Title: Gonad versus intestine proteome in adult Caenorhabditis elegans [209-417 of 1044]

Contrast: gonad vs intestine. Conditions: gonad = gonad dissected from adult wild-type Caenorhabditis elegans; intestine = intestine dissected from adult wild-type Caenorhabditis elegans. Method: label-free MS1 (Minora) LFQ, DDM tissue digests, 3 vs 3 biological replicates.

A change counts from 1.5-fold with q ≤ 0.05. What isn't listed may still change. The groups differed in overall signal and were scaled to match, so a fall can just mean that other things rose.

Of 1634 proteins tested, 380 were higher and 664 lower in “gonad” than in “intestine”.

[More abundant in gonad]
nol-16 (Nucleolar protein 16): 13-fold, 3/3 agree, q=0.001; sup-46 (SUPpressor): 12-fold, 3/3 agree, q=0.0005; CELE_Y46E12BL.2 (NUC173 domain-containing protein): 12-fold, 3/3 agree, q=0.003; let-716 (S1 motif domain-containing protein): 12-fold, 3/3 agree, q=0.006; cars-1 (cysteine--tRNA ligase): 12-fold, 3/3 agree, q=0.0005; nars-1 (Asparagine--tRNA ligase, cytoplasmic): 12-fold, 3/3 agree, q=0.002; lpd-7 (Pescadillo homolog): 12-fold, 3/3 agree, q=0.0004; C27H6.8 (MYG1 protein C27H6.8): 12-fold, 3/3 agree, q=0.006; CELE_Y54H5A.1 (CAF1C_H4-bd domain-containing protein): 12-fold, 3/3 agree, q=0.001; gfat-1 (glutamine--fructose-6-phosphate transaminase (isomerizing)): 11-fold, 3/3 agree, q=0.005; dkc-1 (Putative H/ACA ribonucleoprotein complex subunit 4): 11-fold, 3/3 agree, q=0.0003; abcf-1 (ABC transporter, class F): 11-fold, 3/3 agree, q=0.004; nst-1 (Guanine nucleotide-binding protein-like 3 homolog): 11-fold, 3/3 agree, q=0.0003; hmg-12 (High mobility group protein hmg-12): 11-fold, 3/3 agree, q=0.0005; ran-4 (Probable nuclear transport factor 2): 10-fold, 3/3 agree, q=0.02; cec-5 (Chromo domain-containing protein): 10-fold, 3/3 agree, q=0.002; rpac-40 (RPOLD domain-containing protein): 10-fold, 3/3 agree, q=0.002; rpb-5 (DNA-directed RNA polymerases I, II, and III subunit RPABC1): 9.9-fold, 3/3 agree, q=0.004; ddx-17 (RNA helicase): 9.8-fold, 3/3 agree, q=0.0002; C02B10.4 (RRM domain-containing protein): 9.7-fold, 3/3 agree, q=0.007; rae-1 (mRNA export factor rae-1): 9.7-fold, 3/3 agree, q=0.001; cpn-1 (CPN-1): 9.7-fold, 3/3 agree, q=0.03; sip-1 (Stress-induced protein 1): 9.6-fold, 3/3 agree, q=0.004; rsp-8 (RRM domain-containing protein): 9.5-fold, 3/3 agree, q=0.004; adss-1 (Adenylosuccinate synthetase): 9.3-fold, 3/3 agree, q=0.02; sti-1 (Stress-induced-phosphoprotein 1): 9-fold, 3/3 agree, q=0.0002; pfd-6 (Probable prefoldin subunit 6): 9-fold, 3/3 agree, q=0.003; CELE_Y75B8A.7 (U3 small nucleolar ribonucleoprotein protein MPP10): 8.9-fold, 3/3 agree, q=0.002; eel-1 (HECT-type E3 ubiquitin transferase): 8.7-fold, 3/3 agree, q=0.01; ife-1 (Eukaryotic translation initiation factor 4E-1): 8.7-fold, 3/3 agree, q=0.0007.
hpo-29 (N-alpha-acetyltransferase 16, NatA auxiliary subunit): 8.7-fold, 3/3 agree, q=0.0008; Y48A6B.3 (Putative H/ACA ribonucleoprotein complex subunit 2-like protein): 8.6-fold, 3/3 agree, q=0.0003; gst-20 (Glutathione S-Transferase): 8.6-fold, 2/2 agree, q=0.03; C16C10.4 (Probable histone deacetylase complex subunit SAP18): 8.5-fold, 3/3 agree, q=0.003; CELE_F10E7.5 (Ribosome assembly factor mrt4): 8.5-fold, 3/3 agree, q=0.009; cey-1 (CSD domain-containing protein): 8.4-fold, 3/3 agree, q=0.001; CELE_T10B5.3 (Utp12 domain-containing protein): 8.3-fold, 3/3 agree, q=0.001; nifk-1 (RRM domain-containing protein): 8.3-fold, 3/3 agree, q=0.0005; rsp-1 (Probable splicing factor, arginine/serine-rich 1): 8.2-fold, 3/3 agree, q=0.008; eftu-2 (Tr-type G domain-containing protein): 8.2-fold, 3/3 agree, q=0.004; ppm-1.A (Protein phosphatase ppm-1.A): 8.2-fold, 3/3 agree, q=0.02; mrps-15 (Small ribosomal subunit protein uS15m): 8.2-fold, 3/3 agree, q=0.01; cpg-1 (Chondroitin proteoglycan 1): 8.2-fold, 3/3 agree, q=0.01; rbm-26 (C3H1-type domain-containing protein): 8.1-fold, 3/3 agree, q=0.003; gst-13 (Glutathione S-Transferase): 8.1-fold, 2/2 agree, q=0.007; CELE_W09C5.1 (Ribosome biogenesis protein NSA2 homolog): 7.9-fold, 3/3 agree, q=0.001; hrpk-1 (Heterogeneous nuclear ribonucleoprotein K homolog): 7.9-fold, 3/3 agree, q=0.0005; mrps-18C (Large ribosomal subunit protein uL3m): 7.9-fold, 3/3 agree, q=0.009; cbl-1 (cystathionine gamma-lyase): 7.9-fold, 2/2 agree, q=0.01; eif-6 (Eukaryotic translation initiation factor 6): 7.8-fold, 3/3 agree, q=0.0007; rpb-6 (Probable DNA-directed RNA polymerases I, II, and III subunit RPABC2): 7.7-fold, 3/3 agree, q=0.003; CELE_F12E12.11 (DeHydrogenases, Short chain): 7.7-fold, 2/2 agree, q=0.03; CELE_K04C2.2 (DNA polymerase V): 7.6-fold, 3/3 agree, q=0.0005; gst-39 (Glutathione S-Transferase): 7.6-fold, 2/2 agree, q=0.009; gyf-1 (GYF domain-containing protein gyf-1): 7.6-fold, 3/3 agree, q=0.0003; gldi-11 (SURF6 homolog gldi-11): 7.6-fold, 3/3 agree, q=0.003; C29F7.3 (UMP-CMP kinase 1): 7.4-fold, 2/2 agree, q=0.02; nsun-1 (26S rRNA (cytosine-C(5))-methyltransferase nsun-1): 7.4-fold, 3/3 agree, q=0.0004; srrt-1 (Serrate RNA effector molecule homolog): 7.4-fold, 3/3 agree, q=0.0009; nola-3 (Putative H/ACA ribonucleoprotein complex subunit 3): 7.3-fold, 3/3 agree, q=0.0006.
dao-5 (Nucleolar protein dao-5): 7.2-fold, 3/3 agree, q=0.0003; npp-9 (Nuclear Pore complex Protein): 7.2-fold, 3/3 agree, q=0.0003; ppm-1.G (Protein phosphatase ppm-1.G): 7.1-fold, 3/3 agree, q=0.02; fzo-1 (Transmembrane GTPase fzo-1): 7.1-fold, 3/3 agree, q=0.003; eif-3.F (Eukaryotic translation initiation factor 3 subunit F): 7.1-fold, 3/3 agree, q=0.002; imph-1 (IMP Homolog): 7.1-fold, 3/3 agree, q=0.01; CELE_F53F4.11 (Ribosomal L1 domain-containing protein): 7-fold, 3/3 agree, q=0.0007; iffb-1 (Eukaryotic translation initiation factor 5B): 7-fold, 3/3 agree, q=0.0004; pygl-1 (Alpha-1,4 glucan phosphorylase): 6.9-fold, 3/3 agree, q=0.003; maph-1.2 (Microtubule-Associated Protein Homolog): 6.8-fold, 3/3 agree, q=0.001.

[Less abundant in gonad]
kin-2 (cAMP-dependent protein kinase regulatory subunit): 25-fold, 3/3 agree, q=0.0002; endu-2 (Endoribonuclease): 23-fold, 3/3 agree, q=0.004; dhgd-1 (FAD-binding PCMH-type domain-containing protein): 23-fold, 2/2 agree, q=0.0002; vha-1 (V-type proton ATPase 16 kDa proteolipid subunit c 1): 23-fold, 3/3 agree, q=0.0001; CELE_F20D6.11 (Rieske domain-containing protein): 23-fold, 2/2 agree, q=0.002; CELE_Y25C1A.13 (Delta(3,5)-Delta(2,4)-dienoyl-CoA isomerase, mitochondrial): 23-fold, 3/3 agree, q=0.0007; hmt-1 (Heavy metal tolerance factor 1): 22-fold, 2/2 agree, q=0.001; ech-6 (Probable enoyl-CoA hydratase, mitochondrial): 22-fold, 3/3 agree, q=9e-05; slc-25a18.1 (SLC (SoLute Carrier) homolog): 22-fold, 2/2 agree, q=0.0007; vha-2 (V-type proton ATPase 16 kDa proteolipid subunit c 3): 22-fold, 3/3 agree, q=0.0002; rpl-23A.1 (Large ribosomal subunit protein uL23A): 22-fold, 3/3 agree, q=0.0002; ctl-2 (Peroxisomal catalase 1): 21-fold, 2/2 agree, q=0.0004; bcat-1 (Branched-chain-amino-acid aminotransferase, cytosolic): 21-fold, 2/2 agree, q=0.0002; daf-22 (Non-specific lipid-transfer protein-like 2): 21-fold, 3/3 agree, q=0.007; clec-209 (C-type lectin domain-containing protein): 21-fold, 3/3 agree, q=0.003; CELE_R07E4.3 (Cytochrome b-c1 complex subunit 8): 20-fold, 3/3 agree, q=0.0002; clec-50 (C-type LECtin): 20-fold, 2/2 agree, q=0.002; clec-150 (C-type lectin domain-containing protein): 20-fold, 2/2 agree, q=0.009; C17C3.1 (Acyl-coenzyme A thioesterase 8): 20-fold, 2/2 agree, q=0.009.
dhs-25 (DeHydrogenases, Short chain): 20-fold, 3/3 agree, q=0.0003; aagr-2 (P-type domain-containing protein): 20-fold, 3/3 agree, q=0.0004; bckd-1A (2-oxoisovalerate dehydrogenase subunit alpha, mitochondrial): 20-fold, 3/3 agree, q=8e-05; vha-19 (V-type proton ATPase subunit S1): 19-fold, 3/3 agree, q=8e-05; hacl-1 (2-HydroxyAcyl-CoA Lyase 1): 19-fold, 2/2 agree, q=0.0002; alh-8 (Probable methylmalonate-semialdehyde/malonate-semialdehyde dehydrogenase [acylating], mitochondrial): 19-fold, 3/3 agree, q=0.0003; acox-1.5 (Probable acyl-coenzyme A oxidase acox-1.5): 18-fold, 2/2 agree, q=0.001; acs-14 (Fatty Acid CoA Synthetase family): 18-fold, 3/3 agree, q=0.003; suca-1 (Succinate--CoA ligase [ADP-forming] subunit beta, mitochondrial): 17-fold, 3/3 agree, q=0.004; pcyt-1 (Putative choline-phosphate cytidylyltransferase): 17-fold, 2/2 agree, q=0.001; trap-1 (Translocon-associated protein subunit alpha): 17-fold, 3/3 agree, q=0.0002; nra-4 (Nicotinic receptor-associated protein 4): 17-fold, 3/3 agree, q=0.0008; vha-9 (Probable V-type proton ATPase subunit F): 17-fold, 3/3 agree, q=0.0002; cpr-4 (Cathepsin B-like cysteine proteinase 4): 17-fold, 3/3 agree, q=0.0009; CELE_F57C2.5 (Adipocyte plasma membrane-associated protein): 17-fold, 2/2 agree, q=0.0008; gly-5 (Polypeptide N-acetylgalactosaminyltransferase 5): 16-fold, 3/3 agree, q=0.0009; C05C10.3 (Probable succinyl-CoA:3-ketoacid coenzyme A transferase, mitochondrial): 16-fold, 3/3 agree, q=0.0007; T26C12.1 (2-hydroxyacyl-CoA lyase 2): 16-fold, 3/3 agree, q=0.0003; CELE_F28H7.3 (Lipase_3 domain-containing protein): 16-fold, 3/3 agree, q=0.005.
C23H5.8 (Reelin domain-containing protein): 16-fold, 3/3 agree, q=0.003; CELE_T14G8.3 (Hypoxia up-regulated protein 1): 15-fold, 3/3 agree, q=0.005; erm-1 (Moesin/ezrin/radixin homolog 1): 15-fold, 3/3 agree, q=0.0002; ldp-1 (Lipid droplet localized protein): 15-fold, 3/3 agree, q=0.0001; vab-10 (GAR domain-containing protein): 15-fold, 3/3 agree, q=0.0007; gcsh-2 (Glycine cleavage system H protein): 15-fold, 2/2 agree, q=0.002; CELE_F42A10.6 (MD-2-related lipid-recognition domain-containing protein): 15-fold, 3/3 agree, q=0.003; lys-4 (LYSozyme): 15-fold, 2/2 agree, q=0.02; dnj-20 (DnaJ homolog dnj-20): 15-fold, 3/3 agree, q=0.002; K12H4.7 (Putative serine protease K12H4.7): 15-fold, 3/3 agree, q=0.001; ZK1320.3 (Uncharacterized protein ZK1320.3): 14-fold, 3/3 agree, q=0.002; pdi-6 (Protein disulfide-isomerase A6 homolog): 14-fold, 3/3 agree, q=0.0004; asp-5 (Peptidase A1 domain-containing protein): 14-fold, 3/3 agree, q=0.003; alh-4 (Aldehyde dehydrogenase): 14-fold, 3/3 agree, q=0.0002; gcst-1 (Aminomethyltransferase): 14-fold, 3/3 agree, q=0.0002; B0272.3 (Probable 3-hydroxyacyl-CoA dehydrogenase B0272.3): 14-fold, 3/3 agree, q=0.002; C24B9.3 (VWFA domain-containing protein): 14-fold, 2/2 agree, q=0.02; hrg-7 (Aspartic protease 10): 14-fold, 2/2 agree, q=0.002; CELE_R186.3 (Signal recognition particle receptor subunit beta): 14-fold, 3/3 agree, q=0.0004.
asp-1 (Aspartic protease 1): 14-fold, 3/3 agree, q=0.001; vgln-1 (ViGiLN homolog): 14-fold, 3/3 agree, q=0.0001; lmp-1 (LAMP family protein lmp-1): 13-fold, 3/3 agree, q=0.0001; cpt-2 (Calponin-homology (CH) domain-containing protein): 13-fold, 3/3 agree, q=0.0002; acdh-10 (Probable medium-chain specific acyl-CoA dehydrogenase 10, mitochondrial): 13-fold, 3/3 agree, q=0.0002; maoc-1 (MAO-C-like dehydratase domain): 13-fold, 3/3 agree, q=0.002; selt-1.1 (Thioredoxin reductase-like selenoprotein T homolog selt-1.1): 13-fold, 3/3 agree, q=0.001; pab-2 (Polyadenylate-binding protein): 13-fold, 3/3 agree, q=0.0005; asb-2 (ATP synthase F(0) complex subunit B2, mitochondrial): 13-fold, 3/3 agree, q=9e-05; mpc-1 (Probable mitochondrial pyruvate carrier 1): 13-fold, 3/3 agree, q=0.0004; sec-61.b (Protein transport protein Sec61 subunit beta): 13-fold, 3/3 agree, q=0.0006; asp-6 (Aspartic protease 6): 12-fold, 3/3 agree, q=0.001; dct-18 (DAF-16/FOXO Controlled, germline Tumor affecting): 12-fold, 3/3 agree, q=0.001.

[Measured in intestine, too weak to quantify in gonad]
nspg-10 (Nematode Specific Peptide family): 3/3 replicates; pbo-1 (EF-hand domain-containing protein): 3/3 replicates; ugt-16 (UDP-glucuronosyltransferase): 3/3 replicates; CELE_K11H12.4 (CUB_2 domain-containing protein): 3/3 replicates; inx-16 (Innexin-16): 3/3 replicates; tre-3 (Trehalase): 3/3 replicates; vem-1 (Protein vem-1): 3/3 replicates; pgp-9 (p-GlycoProtein related): 3/3 replicates; ugt-47 (Putative UDP-glucuronosyltransferase ugt-47): 3/3 replicates; F35C8.5 (Cholesterol 25-hydroxylase-like protein): 3/3 replicates; B0395.3 (Carn_acyltransf domain-containing protein): 3/3 replicates; CELE_T08B1.1 (MFS domain-containing protein): 3/3 replicates; CELE_F37C4.6 (Amino_oxidase domain-containing protein): 3/3 replicates; C05D2.8 (DUF3598 domain-containing protein): 3/3 replicates; faah-3 (Amidase domain-containing protein): 3/3 replicates; CELE_F32D8.12 (FAD-binding PCMH-type domain-containing protein): 3/3 replicates; slc-25a10 (Mitochondrial dicarboxylate carrier): 3/3 replicates; itr-1 (Inositol 1,4,5-trisphosphate receptor itr-1): 3/3 replicates; acl-2 (Putative 1-acyl-sn-glycerol-3-phosphate acyltransferase acl-2): 3/3 replicates.
CELE_F56D5.6 (FK506-binding protein 5-like): 3/3 replicates; prx-14 (Peroxisomal membrane protein PEX14): 3/3 replicates; C50F4.1 (CHK domain-containing protein): 3/3 replicates; CELE_H34I24.2 (CUB domain-containing protein): 3/3 replicates; C53D5.5 (Gamma-glutamyltranspeptidase 1): 3/3 replicates; prx-3 (Peroxisomal assembly protein PEX3): 3/3 replicates; CELE_T01D3.6 (IgGFc-binding protein-like): 3/3 replicates; ZK550.6 (Probable phytanoyl-CoA dioxygenase): 3/3 replicates; cyp-37a1 (CYtochrome P450 family): 3/3 replicates; nrf-6 (Nose resistant to fluoxetine protein 6): 3/3 replicates; pmp-4 (Peroxisomal Membrane Protein related): 3/3 replicates; CELE_R09F10.1 (Papain family cysteine protease): 3/3 replicates; CELE_F09C8.1 (Lipase_GDSL domain-containing protein): 3/3 replicates; sec-22 (Yeast SEC homolog): 3/3 replicates; CELE_W04B5.3 (Galectin domain-containing protein): 3/3 replicates; elo-2 (Long chain fatty acid elongase 2): 3/3 replicates; nlp-36 (Neuropeptide-like peptide 36): 3/3 replicates; fat-7 (Delta(9)-fatty-acid desaturase fat-7): 3/3 replicates; CELE_T21C9.6 (Phosphoenolpyruvate synthase): 3/3 replicates.
msi-1 (RNA-binding protein Musashi homolog 1): 3/3 replicates; CELE_T24C12.3 (PfkB domain-containing protein): 3/3 replicates; amt-4 (Ammonium transporter): 3/3 replicates; slc-36.2 (Aa_trans domain-containing protein): 3/3 replicates; CELE_F58G6.7 (Copper transport protein): 3/3 replicates; C52B11.5 (NF-kappa-B inhibitor-interacting Ras-like protein 1): 3/3 replicates; prx-11 (PeRoXisome assembly factor): 3/3 replicates; C06H5.6 (MFS domain-containing protein): 3/3 replicates; CELE_T05C3.6 (PLD phosphodiesterase domain-containing protein): 3/3 replicates; acl-7 (Dihydroxyacetone phosphate acyltransferase): 3/3 replicates; scav-4 (SCAVenger receptor (CD36 family) related): 3/3 replicates; ugt-5 (UDP-glucuronosyltransferase): 3/3 replicates; abhd-3.2 (Protein abhd-3.2): 3/3 replicates; gfi-1 (GEI-4 (Four) Interacting protein): 3/3 replicates; CELE_T19D12.1 (VWFA domain-containing protein): 3/3 replicates; CELE_T04F3.4 (EF-hand domain-containing protein): 3/3 replicates; ifc-1 (Intermediate filament protein ifc-1): 3/3 replicates; ugt-48 (Putative UDP-glucuronosyltransferase ugt-48): 3/3 replicates; papl-1 (Purple acid phosphatase): 3/3 replicates.
ugt-29 (glucuronosyltransferase): 3/3 replicates; glo-1 (Ras-related protein Rab): 3/3 replicates; ddo-2 (D-aspartate oxidase 2): 3/3 replicates; CELE_W04G3.5 (Pribosyltran_N domain-containing protein): 3/3 replicates; faah-2 (Amidase domain-containing protein): 3/3 replicates; atn-1 (Alpha-actinin, sarcomeric): 3/3 replicates; acp-5 (ACid Phosphatase family): 3/3 replicates; C34H4.2 (CUB_2 domain-containing protein): 3/3 replicates; cest-2.2 (COesterase domain-containing protein): 3/3 replicates; C44B7.11 (Putative endoplasmic reticulum metallopeptidase 1-B): 3/3 replicates; B0272.4 (Uncharacterized protein B0272.4): 3/3 replicates; fpn-1.1 (Solute carrier family 40 member): 3/3 replicates.